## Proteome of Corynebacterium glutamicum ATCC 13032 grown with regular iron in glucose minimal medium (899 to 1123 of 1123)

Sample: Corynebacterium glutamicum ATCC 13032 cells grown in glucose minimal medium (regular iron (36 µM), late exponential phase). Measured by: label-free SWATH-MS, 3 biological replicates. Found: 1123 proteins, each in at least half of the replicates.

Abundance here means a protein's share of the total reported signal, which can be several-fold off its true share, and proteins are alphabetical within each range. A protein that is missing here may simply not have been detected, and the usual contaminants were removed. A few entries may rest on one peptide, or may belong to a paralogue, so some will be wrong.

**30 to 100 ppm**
ppp, protein phosphatase (62388940_group_cg0062,); hypothetical protein cg0075 (62388951_group_cg0075,); D-isomer specific 2-hydroxyacid dehydrogenase (62388965_group_cg0091); xylB, xylulose kinase (62389007_group_cg0147); hypothetical protein cg0184 (62389041_group_cg0184,); iolC, myo-Inositol catabolism, carbohydrate kinase (62389052_group_cg0197); iolB, enzyme involved in inositol metabolism (62389055_group_cg0201); aminotransferase (62389099_group_cg0250,); moaE, molybdopterin synthase, large subunit (62389107_group_cg0258); putative molybdopterin converting factor (62389113_group_cg0264,); putative transcription regulator protein, MarR fam (62389182_group_cg0343,); ramB, transcriptional regulator, involved in acetate metabolism (62389267_group_cg0444); sdhB, succinate dehydrogenase (62389270_group_cg0447); ctpA, copper-transporting ATPase (62389285_group_cg0464); hypothetical membrane protein (62389309_group_cg0489,); putative peptidase E (62389363_group_cg0550,); ispB, putative octaprenyl-diphosphate synthase protein (62389371_group_cg0559); secreted protein (62389385_group_cg0575,); hypothetical secreted protein (62389412_group_cg0607,); duplicated ATPase component SCO2324 of energizing module of predicted cobalamin ECF transporter (62389424_group_cg0622,); sigD, RNA polymerase sigma-70 factor (62389491_group_cg0696); siderophore-interacting protein (62389554_group_cg0767,).
msiK2, ABC-type sugar transport systems, ATPase component (62389617_group_cg0835); helicase (62389620_group_cg0838,); wbbL, putative rhamnosyl transferase WbbL (62389629_group_cg0848); rhlE, probable ATP-dependent RNA helicase protein (62389660_group_cg0881); ftsE, cell division ATP-binding protein (62389692_group_cg0914); ABC-type cobalamin_Fe3+-siderophores transport system, permease component (62389702_group_cg0927); thiol-disulfide isomerase and thioredoxins (62389804_group_cg1043,); probable phosphinothricin acetyltransferase protein (62389889_group_cg1138,); putative secreted protein (62389906_group_cg1158,); Na+-dependent transporters of the SNF family (62389916_group_cg1169); ABC-type dipeptide_oligopeptide_nickel transport system, secreted component (62389989_group_cg1249); dapE, succinyl-diaminopimelate desuccinylase (62389999_group_cg1260); NTP pyrophosphohydrolase (62390041_group_cg1303); N6-adenine-specific methylase (62390210_group_cg1500); cobL, precorrin-6Y C5,15-methyltransferase (decarboxylating) (62390367_group_cg1678); putative nucleoside-diphosphate-sugar epimerase (62390425_group_cg1740,); putative transcriptional regulator-WhiA homolog (62390471_group_cg1792,); ribC, riboflavin synthase subunit alpha (62390478_group_cg1799); hypothetical protein cg1822 (62390499_group_cg1822,); putative secreted protein (62390554_group_cg1883,); hypothetical protein cg2017 (62390675_group_cg2017,); DNA or RNA helicase of superfamily II (62390754_group_cg2097).
hypothetical protein cg2112 (62390768_group_cg2112,); miaA, tRNA delta(2)-isopentenylpyrophosphate transferase (62390784_group_cg2130); pbp, penicillin-binding protein, putative D-alanyl-D-alanine carboxypeptidase (62390848_group_cg2199,); double-stranded beta-helix domain (62390890_group_cg2252,); rncS, ribonuclease III (62390909_group_cg2273); hypothetical protein cg2386 (62391014_group_cg2386,); pimB, Ac1PIM1 mannosyltransferase (62391026_group_cg2400); hypothetical protein cg2455 (62391077_group_cg2455,); ATPase component of ABC transporters with duplicated ATPase domains (62391097_group_cg2475); hypothetical protein cg2488 (62391108_group_cg2488,); pcaC, ?-carboxymuconolactone decarboxylase (62391238_group_cg2628); putative membrane protein-fragment (62391262_group_cg2657,); clpS, ATP-dependent Clp protease adaptor protein ClpS (62391355_group_cg2772); predicted dithiol-disulfide isomerase (62391405_group_cg2838,); bioA, adenosylmethionine--8-amino-7-oxononanoate transaminase (62391443_group_cg2885); hypothetical protein cg2906 (62391462_group_cg2906,); ispD, 2-C-methyl-D-erythritol 4-phosphate cytidylyltransferase (62391498_group_cg2945); predicted nucleic-acid-binding protein (contains the HHH domain) (62391504_group_cg2951,); panC2, pantoate--beta-alanine ligase (62391525_group_cg2975); hypothetical protein cg3015 (62391557_group_cg3015,); carbon-nitrogen hydrolase (62391628_group_cg3093,); LldR, Repressor of the cg3226-lldD lactate operon (62391751_group_cg3224).
trpE, anthranilate synthase component I (62391878_group_cg3359); trpG, anthranilate synthase component II (62391879_group_cg3360); oxiE, myo-Inositol dehydrogenase (62391909_group_cg3392); NADPH quinone reductase or Zn-dependent oxidoreductase (62391922_group_cg3405).

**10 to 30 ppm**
dnaA, chromosomal replication initiation protein (62388893_group_cg0001); pknA, serine_threonine protein kinase (62388937_group_cg0059); secreted protein (62388941_group_cg0063,); hypothetical protein cg0096 (62388968_group_cg0096,); mag, 3-methyladenine DNA glycosylase (62389011_group_cg0151,); phosphate isomerase_epimerase (62389066_group_cg0212,); hypothetical protein cg0241 (62389090_group_cg0241,); moeA1, molybdopterin CO-factor synthesis protein (62389110_group_cg0261); tgt, putative trna-guanine transglycosylase (62389130_group_cg0285,); ponA, penicillin-binding protein 1B (62389176_group_cg0336); rmlB1, dTDP-glucose 4,6-dehydratase (62389232_group_cg0403); cobalamin_Fe3+-siderophores transport system, secreted component (62389234_group_cg0405); putative acetyl transferase protein (62389262_group_cg0439,); conserved secreted protein (62389292_group_cg0471,); mshA, glycosyltransferase (62389301_group_cg0481); hemA, glutamyl-tRNA reductase (62389317_group_cg0497); hypothetical protein cg0511 (62389330_group_cg0511,); putative secreted protein (62389346_group_cg0528,); probable ketoglutarate semialdehyde dehydrogenase (62389352_group_cg0535,).
menB, naphthoate synthase (62389361_group_cg0548); menC, O-succinylbenzoate synthase (62389364_group_cg0551); hypothetical protein cg0580 (62389390_group_cg0580,); cobalamin_Fe3+-siderophores transport systems, secreted component (62389536_group_cg0748); membrane protein ribonuclease BN-like family (62389567_group_cg0780,); hypothetical protein cg0855 (62389636_group_cg0855,); hypothetical protein cg0895 (62389674_group_cg0895,); ABC-type cobalamin_Fe3+-siderophores transport system, secreted component (62389698_group_cg0922); chorismate mutase (62389743_group_cg0975,); hypothetical protein cg1007 (62389774_group_cg1007,); probable ATP-dependent DNA helicase protein (62389784_group_cg1018,); hypothetical protein cg1051 (62389811_group_cg1051,); pth2, peptidyl-tRNA hydrolase (62389825_group_cg1067,); mfd, putative transcription-repair coupling factor (62389854_group_cg1099,); allophanate hydrolase subunit 2 (62389890_group_cg1139,); xseA, exodeoxyribonuclease VII large subunit (62389911_group_cg1163); putative secreted protein (62389915_group_cg1167,); ykoE, substrate-specific component YkoE of thiamin-regulated ECF transporter for hydroxymethylpyrimidine (62389967_group_cg1227); arsC4, arsenate reductase (62389984_group_cg1244).
superfamily II DNA_RNA helicases, SNF2 family (62390052_group_cg1316,); DNA repair exonuclease (62390054_group_cg1318); yggB, small-conductance mechanosensitive channel (62390157_group_cg1434); hypothetical protein cg1449 (62390169_group_cg1449,); secreted protein (62390225_group_cg1514,); rbsK1, putative ribokinase protein (62390250_group_cg1546); Zn-dependent hydrolase (62390260_group_cg1559); putative secreted hydrolase (62390276_group_cg1577,); hypothetical protein cg1592 (62390290_group_cg1592,); putative secreted protein (62390329_group_cg1636,); ATPase component of ABC transporters with duplicated ATPase domains (62390437_group_cg1753); nucleoside-diphosphate sugar epimerase (SulA family) (62390497_group_cg1819,); aroE3, shikimate 5-dehydrogenase (62390512_group_cg1835); secreted solute-binding protein, aminodeoxychorismate lyase-like (62390513_group_cg1836,); secF, protein export protein SecF (62390538_group_cg1865); ruvB, holliday junction DNA helicase RuvB (62390541_group_cg1869); tesB2, probable acyl-CoA thioesterase II protein (62390545_group_cg1873); putative secreted hydrolase (62390596_group_cg1930,); putative secreted protein (62390637_group_cg1977,).
cglIIR, restriction endonuclease CGLIIR protein (62390657_group_cg1998); dut, deoxyuridine 5'-triphosphate nucleotidohydrolase (62390744_group_cg2086,); rRNA or tRNA methylase (62390757_group_cg2100); putative phosphofructokinase (62390772_group_cg2116,); hypothetical protein cg2127 (62390781_group_cg2127,); hypothetical protein cg2134 (62390788_group_cg2134,); exopolyphosphatase-related protein (62390823_group_cg2174,); cobA, uroporphyrinogen III synthase_methyltransferase (62390838_group_cg2189); dxr, 1-deoxy-D-xylulose 5-phosphate reductoisomerase (62390855_group_cg2208,); putative CTP synthase (UTP-ammonia lyase) (62390871_group_cg2229,); lepB, probable signal peptidase I (spase I) (62390873_group_cg2232); hipO, putative hippurate hydrolase protein (62390918_group_cg2285); impA, myo-inositol-1(or 4)-monophosphatase family protein (62390930_group_cg2298); hypothetical protein cg2324 (62390954_group_cg2324,); dnaE1, DNA polymerase III subunit alpha (62390966_group_cg2338); ansA, L-asparaginase (62390980_group_cg2352); ftsW, bacterial cell division membrane protein (62390998_group_cg2370); pknL, putative serine_threonine protein kinase (62391015_group_cg2388); cobT, nicotinate-nucleotide--dimethylbenzimidazole phosphoribosyltransferase (62391040_group_cg2414).
hypothetical protein cg2457 (62391079_group_cg2457,); dnaG, DNA primase (62391109_group_cg2489); dgt, deoxyguanosinetriphosphate triphosphohydrolase-like protein (62391114_group_cg2494,); hypothetical protein cg2565 (62391178_group_cg2565,); hypothetical protein cg2621 (62391231_group_cg2621,); pcaF, -ketoadipyl-CoA thiolase (62391235_group_cg2625); pcaG, protocatechuate dioxygenase alpha subunit (62391240_group_cg2630); hypothetical protein cg2665 (62391268_group_cg2665,); ABC-type dipeptide_oligopeptide_nickel transport system, permease component (62391278_group_cg2677); hypothetical protein cg2691 (62391290_group_cg2691,); glsK, glutaminase (62391320_group_cg2728); bacterial regulatory protein, TetR family (62391329_group_cg2737,); bacterial regulatory protein, MarR family (62391351_group_cg2766,); pknE, putative secreted protein (62391379_group_cg2799); murA2, UDP-N-acetylglucosamine 1-carboxyvinyltransferase (62391397_group_cg2829); predicted TIM-barrel enzyme, possibly dehydrogenase, nifR3 family (62391408_group_cg2841,); radA, probable ATP-dependent protease, DNA repair (ATP-B (62391503_group_cg2950); folP1, dihydropteroate synthase (62391531_group_cg2982); hypothetical protein cg3013 (62391555_group_cg3013,).
predicted hydrolase or acyltransferase (alpha_beta hydrolase superfamily) (62391571_group_cg3030,); ABC-type multidrug transport system, ATPase component (62391583_group_cg3042); pknG, serine_threonine protein kinase (62391587_group_cg3046); hypothetical protein cg3065 (62391602_group_cg3065,); ATPase involved in DNA repair (62391639_group_cg3104); hypothetical protein cg3120 (62391656_group_cg3120,); udgA2, UDP-glucose 6-dehydrogenase (62391687_group_cg3154); putative secreted protein (62391690_group_cg3157,); mmpL1, exporter of the MMPL family (62391706_group_cg3174); putative sortase (surface protein transpeptidase) (62391777_group_cg3251,); alkanal monooxygenase alpha chain (62391782_group_cg3256,); probable cation-transporting ATPase transmembrane protein (62391805_group_cg3281,); cgtR9, putative two component response regulator (62391809_group_cg3285); permease of the major facilitator superfamily (62391825_group_cg3301,); putative secreted membrane-fusion protein (62391843_group_cg3322,); hypothetical protein cg3372 (62391891_group_cg3372,); tcbF, maleylacetate reductase (62391903_group_cg3386); oxiD, myo-Inositol dehydrogenase (62391908_group_cg3391).

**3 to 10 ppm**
pbpA, D-alanyl-D-alanine carboxypeptidase (62388938_group_cg0060); ureC, urease alpha subunit (62388981_group_cg0115); bacterial regulatory proteins, DeoR family (62389006_group_cg0146,); putative phosphatase (62389196_group_cg0360,); cobalamin_Fe3+-siderophores transport system, permease component (62389397_group_cg0590); cma, cyclopropane-fatty-acyl-phospholipid syntase (62389462_group_cg0663,); sigH, RNA polymerase sigma-70 factor (62389655_group_cg0876); homoserine O-acetyltransferase (62389729_group_cg0961,); amtR, master regulator of nitrogen control (62389753_group_cg0986); putative MarR-family transcriptional regulator (62389953_group_cg1211,); folP2, dihydropteroate synthase (62390001_group_cg1262); mgtE1, Mg_Co_Ni transporter MgtE (contains CBS domain) intracellular (62390015_group_cg1276); hypothetical protein cg1312 (62390049_group_cg1312,); ATPase involved in DNA repair (62390055_group_cg1319); fadD4, acyl-CoA synthase (62390086_group_cg1353); hypothetical protein cg1429 (62390153_group_cg1429,); putative secreted protein (62390215_group_cg1505,); hypothetical protein cg1631 (62390325_group_cg1631,); hypothetical protein cg1728 (62390414_group_cg1728,); membrane protein implicated in regulation of membrane protease activity (62390416_group_cg1731,); DNA topoisomerase I (omega-protein) (62390723_group_cg2064); peptide methionine sulfoxide reductase-related protein (62390737_group_cg2078,).
thymidylate synthase (62390812_group_cg2162,); trmD, tRNA (guanine-N(1)-)-methyltransferase (62390887_group_cg2249); lgt, prolipoprotein diacylglyceryl transferase (62390925_group_cg2292,); putative secreted protein (62390940_group_cg2308,); ftsI, penicillin-binding protein 2X (62391003_group_cg2375); glnE, glutamate-ammonia-ligase adenylyltransferase (62391068_group_cg2446); hypothetical protein cg2564 (62391177_group_cg2564,); ornA, oligoribonuclease (62391312_group_cg2718); pncA, nicotinamidase_ pyrazinamidase (62391326_group_cg2734); NTP pyrophosphohydrolase_oxidative damage repair enzyme (62391584_group_cg3043); hypothetical protein cg3069 (62391606_group_cg3069,); predicted permease (62391636_group_cg3101,); hypothetical protein cg3153 (62391686_group_cg3153,); hypothetical protein cg3204 (62391733_group_cg3204,); trpD, anthranilate phosphoribosyltransferase (62391880_group_cg3361); rnpA, ribonuclease p (62391946_group_cg3431).

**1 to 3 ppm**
glyR, transcriptional regulator of glyA (62389345_group_cg0527); ABC-type multidrug_protein_lipid transport system, membrane component (62389856_group_cg1101); hypothetical protein cg2020 (62390678_group_cg2020,).

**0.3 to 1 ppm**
Fe-S cluster assembly protein (62390442_group_cg1759).